PNKP, Polynucleotide kinase 3'-phosphatase in Sus scrofa

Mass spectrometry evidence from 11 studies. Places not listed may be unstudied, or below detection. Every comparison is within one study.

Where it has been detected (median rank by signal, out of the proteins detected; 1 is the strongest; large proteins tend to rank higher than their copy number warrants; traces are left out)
* granulosa cells | #530 of 4300 (1 study)
* peripheral blood mononuclear cells | #1300 of 2800 (1 study)
* endometrium | #1900 of 5100 (1 study)
* pancreatic ductal organoids | #2700 of 8300 (1 study)
* pancreas | #2700 of 6500 (2 studies, 2500 to 2800)
* lung | #2700 of 4600 (1 study)
* lung | #3200 of 6100 (1 study)
* longissimus dorsi muscle | #3200 of 5100 (1 study)
* right ventricle | #3400 of 5000 (1 study)
* right atrium | #3500 of 5200 (1 study)
* left atrium | #3500 of 5200 (1 study)
* anterior pituitary cells | #4500 of 6400 (1 study)

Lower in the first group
* longissimus dorsi muscle of small-body Lijiang pigs | 6 months vs 0 months old, small-body Lijiang pigs | 2.8× (n=3)